**DLST (Dihydrolipoyllysine-residue succinyltransferase component of 2-oxoglutarate dehydrogenase complex, mitochondrial), Homo sapiens (entries 1 to 252 of 1260)**

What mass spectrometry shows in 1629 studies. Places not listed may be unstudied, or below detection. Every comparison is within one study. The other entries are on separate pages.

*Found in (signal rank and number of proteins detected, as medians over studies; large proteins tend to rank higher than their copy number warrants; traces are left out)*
- 2-cell embryo	rank 38 of 6100 (1 study)
- blastocyst	rank 43 of 5800 (1 study)
- occipital artery	rank 39 of 4200 (1 study)
- temporal artery	rank 46 of 4200 (1 study)
- germinal vesicle oocytes	rank 61 of 6000 (1 study)
- NCI-H660 cells	rank 80 of 9500 (1 study)
- exocrine pancreas parenchyma	rank 53 of 2500 (1 study)
- patient-derived glioblastoma cells	rank 71 of 4100 (1 study)
- gastric tumor tissue	rank 51 of 1500 (1 study)
- kidney tubules	rank 96 of 5000 (1 study)
- Purkinje cells	rank 83 of 3400 (1 study)
- interventricular septum	rank 110 of 5400 (1 study)
- valve interstitial cells	rank 130 of 7600 (1 study)
- left ventricle	rank 140 of 5000 (5 studies, 100 to 190)
- heart left ventricle	rank 110 of 3100 (5 studies, 100 to 180)
- myocardium	rank 110 of 2800 (1 study)
- adrenal gland	rank 170 of 6300 (3 studies, 76 to 300)
- DKFZ-BT66 cells	rank 160 of 5700 (1 study)
- gastric tumor tissue immune cells	rank 87 of 1600 (1 study)
- left ventricle myocardium	rank 110 of 2700 (3 studies, 40 to 150)
- colon goblet cells	rank 190 of 6800 (1 study)
- iPSC-derived cardioids	rank 160 of 4600 (1 study)
- left atrium	rank 180 of 5300 (1 study)
- decidua	rank 110 of 1900 (1 study)
- transplanted colon organoids	rank 170 of 4700 (1 study)
- oocytes	rank 110 of 1900 (1 study)
- right atrial appendage	rank 170 of 3900 (1 study)
- heart	rank 140 of 2400 (6 studies, 58 to 180)
- proximal tubular epithelial cells	rank 230 of 6400 (1 study)
- sensorimotor cortex	rank 170 of 3200 (1 study)
- prostate tumor orthograft (Homo sapiens with Mus musculus)	rank 160 of 3000 (1 study)
- soleus muscle	rank 200 of 4700 (2 studies, 97 to 310)
- choroid plexus organoids	rank 250 of 6300 (1 study)
- induced neurons	rank 250 of 5900 (5 studies, 200 to 1200)
- gastric tumor stroma	rank 130 of 1500 (1 study)
- jejunal enterocytes	rank 270 of 6200 (1 study)
- entorhinal cortex	rank 240 of 4800 (1 study)
- A431/CCKBR cells	rank 210 of 3500 (1 study)
- limbal epithelial stem cells	rank 220 of 4100 (1 study)
- right atrium	rank 250 of 5200 (2 studies, 180 to 320)
- kidney cortex	rank 240 of 4600 (2 studies, 180 to 310)
- Huh7 cells (Homo sapiens with MERS coronavirus)	rank 300 of 6900 (1 study)
- cultured adipocytes	rank 280 of 6000 (1 study)
- bone marrow plasma cells	rank 250 of 4900 (2 studies, 160 to 340)
- middle temporal gyrus	rank 210 of 3200 (1 study)
- NCI-H292 cells	rank 170 of 2000 (1 study)
- SU.86.86 cells	rank 340 of 7900 (1 study)
- 1411H cells	rank 170 of 2100 (1 study)
- kidney	rank 200 of 2700 (10 studies, middle half 190 to 220)
- rectal cancer	rank 240 of 4000 (1 study)
- right ventricle myocardium	rank 200 of 2600 (1 study)
- EA.hy926 cells	rank 340 of 7900 (2 studies, 280 to 410)
- SaOS-2 cells	rank 290 of 5400 (2 studies, 110 to 460)
- gingival epithelial cells	rank 130 of 1100 (1 study)
- type 1 skeletal muscle fibers	rank 170 of 1900 (1 study)
- WaGa cells (Homo sapiens with Merkel cell polyomavirus)	rank 260 of 4200 (1 study)
- perirhinal cortex	rank 280 of 4900 (1 study)
- skin tumor	rank 240 of 3500 (2 studies, 140 to 340)
- pheochromocytoma cells	rank 250 of 3600 (1 study)
- cardiac microtissue	rank 240 of 3300 (1 study)
- small intestine epithelium	rank 130 of 890 (1 study)
- cardiac organoids	rank 320 of 5200 (2 studies, 270 to 370)
- astrocytes (Homo sapiens with Human immunodeficiency virus 1 with Severe acute respiratory syndrome coronavirus 2)	rank 330 of 5600 (1 study)
- aortic smooth muscle cells	rank 320 of 5300 (1 study)
- PeTa cells	rank 270 of 3700 (1 study)
- KM12SM cells	rank 360 of 6700 (1 study)
- iPSC-derived cardiac cells	rank 370 of 6800 (1 study)
- KM12C cells	rank 360 of 6800 (1 study)
- HepaRG cells	rank 210 of 2200 (3 studies, 180 to 220)
- kidney tubulointerstitium	rank 370 of 6800 (1 study)
- PEO1 cells	rank 360 of 6300 (1 study)
- low-grade serous ovarian carcinoma cell lines	rank 330 of 5500 (1 study)
- KYSE-270 cells	rank 410 of 8300 (1 study)
- RH36 cells	rank 300 of 4300 (1 study)
- chronic lymphocytic leukemia cells	rank 280 of 3800 (3 studies, 63 to 440)
- TT cells	rank 420 of 8100 (1 study)
- SCC-25 cells	rank 260 of 3300 (1 study)
- bladder cancer cell lines	rank 330 of 4900 (1 study)
- type 2 skeletal muscle fibers	rank 200 of 1900 (1 study)
- skin mast cells	rank 250 of 2900 (1 study)
- midbrain organoids	rank 310 of 4400 (2 studies, 240 to 390)
- cerebral cortex	rank 320 of 4600 (6 studies, 140 to 360)
- T47D cells	rank 310 of 4300 (8 studies, middle half 290 to 450)
- feces	rank 120 of 610 (1 study)
- iPSC-derived macrophages	rank 320 of 4500 (4 studies, 120 to 760)
- N/TERT-1 keratinocytes	rank 400 of 6900 (1 study)
- hepatocyte spheroids	rank 270 of 3200 (3 studies, 260 to 430)
- pancreatic neuroendocrine neoplasm	rank 400 of 7000 (1 study)
- PSN1 cells	rank 450 of 8900 (1 study)
- substantia nigra	rank 270 of 3200 (4 studies, 150 to 330)
- skull	rank 310 of 4200 (2 studies, 280 to 340)
- A431 cells	rank 380 of 6200 (4 studies, 270 to 420)
- skeletal muscle	rank 220 of 2100 (17 studies, middle half 170 to 330)
- liver spheroids	rank 300 of 3700 (2 studies, 280 to 310)
- BLM cells	rank 430 of 7700 (1 study)
- testis	rank 310 of 3900 (2 studies, 300 to 320)
- LGG275 astrocytoma cells	rank 360 of 5300 (1 study)
- pericytes	rank 400 of 6500 (1 study)
- SGBS preadipocytes	rank 250 of 2600 (1 study)
- adipose tissue mast cells	rank 270 of 3000 (1 study)
- hepatic stellate cells	rank 400 of 6400 (1 study)
- pericytes (Homo sapiens with Severe acute respiratory syndrome coronavirus 2)	rank 410 of 6500 (1 study)
- primary hepatocytes	rank 360 of 4900 (3 studies, 310 to 380)
- BT12 cells	rank 250 of 2400 (1 study)
- AGS cells	rank 370 of 5300 (3 studies, 220 to 670)
- adipocytes	rank 310 of 3700 (2 studies, 130 to 500)
- astrocytes (Homo sapiens with Severe acute respiratory syndrome coronavirus 2)	rank 380 of 5600 (1 study)
- intestinal organoid monolayers (Homo sapiens with microbial community)	rank 410 of 6300 (1 study)
- SK-BR-3 cells	rank 390 of 5600 (3 studies, 380 to 960)
- colorectal adenoma	rank 370 of 5200 (2 studies, 270 to 480)
- MKL-1 cells (Homo sapiens with Merkel cell polyomavirus)	rank 320 of 3900 (1 study)
- prostate cancer cells	rank 350 of 4500 (4 studies, 110 to 420)
- urinary bladder	rank 290 of 3100 (2 studies, 39 to 540)
- HFF-1 cells (Homo sapiens with Human betaherpesvirus 5)	rank 370 of 5100 (1 study)
- MDA-MB-435 cells	rank 240 of 2000 (1 study)
- myospheres	rank 260 of 2500 (1 study)
- pericytes (Homo sapiens with Human immunodeficiency virus 1 with Severe acute respiratory syndrome coronavirus 2)	rank 420 of 6500 (1 study)
- induced hepatocytes	rank 400 of 5900 (1 study)
- iPSC-derived astrocytes	rank 430 of 6800 (4 studies, 120 to 860)
- left atrial appendage	rank 250 of 2200 (1 study)
- appendix	rank 240 of 2000 (1 study)
- colon submucosa/wall	rank 290 of 3000 (1 study)
- thoracic aorta	rank 440 of 6800 (1 study)
- SK-MEL-2 cells	rank 430 of 6600 (1 study)
- Calu-3 cells	rank 460 of 7400 (2 studies, 400 to 530)
- iPSC-derived neurons	rank 440 of 6600 (5 studies, 250 to 840)
- HFFF-TERT fibroblasts (Homo sapiens with Human betaherpesvirus 5)	rank 450 of 7000 (2 studies, 420 to 480)
- gastric cancer cell lines	rank 470 of 7500 (1 study)
- 1BR3-hTERT cells	rank 470 of 7400 (1 study)
- skeletal muscle fibers	rank 250 of 2200 (7 studies, 83 to 570)
- differentiated neural progenitor cells	rank 420 of 5900 (1 study)
- gingival fibroblasts (Homo sapiens with Human alphaherpesvirus 1)	rank 400 of 5200 (1 study)
- thyroid gland	rank 350 of 4000 (3 studies, 180 to 460)
- iPSC-derived cardiomyocytes	rank 380 of 4600 (8 studies, middle half 260 to 540)
- NCI-H2030 cells	rank 420 of 5600 (2 studies, 280 to 560)
- brain	rank 380 of 4500 (4 studies, 230 to 450)
- bone marrow mesenchymal stromal cells	rank 390 of 4800 (2 studies, 200 to 590)
- cortical organoids	rank 390 of 4900 (4 studies, 350 to 1200)
- memory T cells	rank 420 of 5500 (1 study)
- brainstem	rank 360 of 4000 (1 study)
- retinal pigment epithelium	rank 480 of 7100 (1 study)
- SK-MEL-28 cells	rank 470 of 7000 (2 studies, 410 to 540)
- iPSC-derived microglia	rank 390 of 4800 (4 studies, 310 to 460)
- patient-derived tumoroids	rank 470 of 6600 (1 study)
- iPSC-derived midbrain dopaminergic neurons	rank 470 of 6800 (2 studies, 350 to 600)
- AML blasts	rank 440 of 5800 (2 studies, 280 to 600)
- C3A cells	rank 340 of 3400 (1 study)
- dentate gyrus	rank 400 of 4900 (1 study)
- SK-MEL-147 cells	rank 520 of 8000 (1 study)
- VL-17A cells	rank 450 of 6100 (1 study)
- differentiated neurons	rank 330 of 3200 (1 study)
- CA1 region of hippocampus	rank 430 of 5300 (1 study)
- LS180 cells	rank 610 of 11000 (1 study)
- pancreatic islets	rank 400 of 4700 (3 studies, 370 to 770)
- mobilized peripheral blood CD34+ cells	rank 540 of 8300 (1 study)
- meningioma	rank 270 of 2100 (1 study)
- tumor	rank 470 of 6200 (1 study)
- HFFF-TERT fibroblasts (Homo sapiens with human cytomegalovirus)	rank 450 of 5800 (1 study)
- meninges	rank 310 of 2800 (2 studies, 250 to 370)
- kidney tubular epithelial cells	rank 570 of 9200 (1 study)
- jejunal mucosa	rank 480 of 6400 (1 study)
- H1299 cells	rank 510 of 7300 (3 studies, 300 to 520)
- epidermal keratinocytes	rank 320 of 2900 (3 studies, 180 to 650)
- motor cortex	rank 330 of 3000 (1 study)
- OE19 cells	rank 340 of 3200 (1 study)
- brown adipocytes	rank 330 of 3100 (1 study)
- medulloblastoma tumor	rank 550 of 8300 (1 study)
- temporal cortex	rank 420 of 4800 (2 studies, 270 to 560)
- nasal epithelium ALI culture (Homo sapiens with Severe acute respiratory syndrome coronavirus 2)	rank 400 of 4300 (1 study)
- lung microvascular endothelial cells	rank 410 of 4600 (1 study)
- peripheral blood AML blasts	rank 450 of 5500 (1 study)
- pancreatic cancer cell lines	rank 360 of 3500 (1 study)
- MNT-1 cells	rank 460 of 5800 (2 studies, 330 to 600)
- HSMM-C3 cells	rank 390 of 4100 (1 study)
- DU145 cells	rank 480 of 6200 (2 studies, 400 to 570)
- Flp-In T-REx 293 cells	rank 560 of 8300 (1 study)
- chorionic villi	rank 210 of 1100 (2 studies, 150 to 260)
- metastatic tumor	rank 280 of 2100 (1 study)
- LNCaP cells	rank 440 of 5000 (8 studies, middle half 310 to 690)
- stem cell-derived cardiomyocyte aggregates	rank 390 of 4000 (1 study)
- liver metastasis	rank 520 of 7000 (1 study)
- CD8+ CAR-T cells	rank 500 of 6400 (1 study)
- cancer-associated fibroblasts	rank 520 of 6700 (2 studies, 500 to 530)
- pancreatic cancer cells	rank 500 of 6300 (3 studies, 170 to 810)
- vertebra	rank 480 of 5700 (1 study)
- HSC-6 cells	rank 360 of 3200 (1 study)
- hippocampal graft (Homo sapiens with Mus musculus)	rank 560 of 7600 (1 study)
- peripheral blood leukemia cells	rank 480 of 5600 (3 studies, 400 to 610)
- leukemic stem/progenitor cells	rank 560 of 7800 (1 study)
- UPMM2 cells	rank 350 of 3000 (1 study)
- nasal epithelium ALI culture	rank 420 of 4300 (1 study)
- OVCAR-3 cells	rank 550 of 7300 (3 studies, 410 to 620)
- Calu-3 cells (Homo sapiens with Severe acute respiratory syndrome coronavirus 2)	rank 560 of 7400 (4 studies, 510 to 1100)
- colon cancer cells	rank 510 of 6100 (1 study)
- prostate	rank 330 of 2500 (5 studies, 160 to 980)
- prefrontal cortex	rank 270 of 1600 (3 studies, 200 to 500)
- cortical plate	rank 340 of 2600 (1 study)
- synovial fibroblasts	rank 420 of 4100 (2 studies, 280 to 560)
- dermal microvascular endothelial cells	rank 540 of 6700 (2 studies, 500 to 590)
- RMG-1 cells	rank 340 of 2500 (1 study)
- ovarian tumor	rank 570 of 7300 (3 studies, 420 to 920)
- SW1990 cells	rank 560 of 7000 (1 study)
- SF188 cells	rank 350 of 2800 (1 study)
- epidermis	rank 290 of 1900 (5 studies, 150 to 640)
- dermis	rank 320 of 2300 (3 studies, 220 to 500)
- AC16 cells	rank 540 of 6500 (2 studies, 450 to 630)
- UPMM3 cells	rank 380 of 3200 (1 study)
- CD4+ T cells	rank 490 of 5200 (4 studies, 370 to 710)
- microglia	rank 570 of 7200 (1 study)
- LS1034 cells	rank 600 of 7900 (1 study)
- bone marrow mesenchymal stem cells	rank 430 of 4000 (3 studies, 400 to 870)
- hippocampus	rank 440 of 4100 (4 studies, 360 to 660)
- BT-474 cells	rank 520 of 5800 (4 studies, 460 to 840)
- HK-2 cells	rank 460 of 4600 (2 studies, 310 to 620)
- enteroids	rank 550 of 6300 (1 study)
- oral squamous cell carcinoma tissue	rank 280 of 1700 (1 study)
- occipital cortex	rank 430 of 3800 (1 study)
- trophectoderm-like cells	rank 640 of 8600 (1 study)
- subcutaneous adipose tissue	rank 390 of 3100 (4 studies, 260 to 420)
- stem cell-derived islets	rank 480 of 4700 (1 study)
- naive T cells	rank 510 of 5400 (1 study)
- tubulointerstitium	rank 250 of 1300 (1 study)
- urine	rank 270 of 1500 (7 studies, 180 to 480)
- BT40 cells	rank 480 of 4600 (1 study)
- craniopharyngioma	rank 420 of 3600 (1 study)
- placental villi (Homo sapiens with Zika virus)	rank 400 of 3200 (1 study)
- brain microvascular endothelial cells	rank 490 of 4900 (5 studies, 420 to 690)
- placental villi	rank 400 of 3200 (1 study)
- EBC-1 cells	rank 500 of 5000 (2 studies, 470 to 520)
- epidermis of skin equivalent	rank 430 of 3700 (1 study)
- CD4+ CAR-T cells	rank 510 of 5100 (1 study)
- skin fibroblasts	rank 460 of 4100 (9 studies, middle half 340 to 710)
- aortic endothelial cells	rank 560 of 6100 (2 studies, 410 to 720)
- SK-N-SH cells	rank 420 of 3300 (1 study)
- liver	rank 490 of 4700 (21 studies, middle half 350 to 540)
- acute myeloid leukemia cells	rank 480 of 4300 (1 study)
- SEM cells	rank 660 of 8100 (1 study)
- breast cell lines	rank 350 of 2300 (1 study)
- hepatocytes	rank 430 of 3500 (7 studies, 250 to 630)
- ERα-CALUX cells	rank 500 of 4700 (1 study)
- CD3+ T cells	rank 410 of 3100 (1 study)
- H441 cells	rank 640 of 7600 (3 studies, 230 to 750)
- ovarian carcinoma	rank 490 of 4400 (1 study)
- Huh7 cells	rank 610 of 6900 (13 studies, middle half 520 to 930)
- premotor cortex	rank 450 of 3700 (1 study)
- medulloblastoma	rank 650 of 7700 (2 studies, 530 to 770)
- HMC3 cells	rank 660 of 8100 (2 studies, 360 to 970)
- mammary epithelial and breast cancer cell lines	rank 480 of 4300 (1 study)
- Huh7 cells (Homo sapiens with Severe acute respiratory syndrome coronavirus 2)	rank 570 of 5900 (2 studies, 550 to 580)
- olfactory mucosa	rank 430 of 3300 (1 study)
- dental pulp stem cells	rank 490 of 4400 (1 study)
- granulosa cells	rank 470 of 4000 (4 studies, 220 to 680)